**SPAC664.02c Probable actin-related protein 8 in Schizosaccharomyces pombe**

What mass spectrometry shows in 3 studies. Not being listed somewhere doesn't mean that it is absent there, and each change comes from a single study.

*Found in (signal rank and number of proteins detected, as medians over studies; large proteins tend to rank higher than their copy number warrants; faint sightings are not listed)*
- cultured cells	rank 1300 of 3000 (2 studies, 1100 to 1500)

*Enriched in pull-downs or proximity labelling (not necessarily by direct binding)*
- GFP-CENP-A (Cnp1) pull-down vs untagged control [anti-GFP pull-downs of MNase-solubilized chromatin from fission yeast cells]: 180× (n=4)
- Hap2-GFP pull-down vs untagged control [anti-GFP pull-downs from fission yeast cells]: quantified only in Hap2-GFP bait (n=3)
- Ino80-3HA pull-down vs untagged control [anti-HA pull-downs from fission yeast cells]: 13000× (n=3)